# V5HQC3 Putative myosin regulatory light chain ef-hand protein superfamily in Ixodes ricinus

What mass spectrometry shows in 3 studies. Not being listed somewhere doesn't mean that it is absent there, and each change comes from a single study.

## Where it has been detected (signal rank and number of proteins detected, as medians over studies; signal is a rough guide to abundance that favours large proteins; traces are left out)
  eggs [rank 23 of 210 (1 study)]
  midgut [rank 240 of 940 (2 studies, 220 to 260)]

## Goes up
  4 weeks after detachment vs 14 days after detachment — midgut of Ixodes ricinus nymphs — quantified only in 4 wk after detachment (n=3)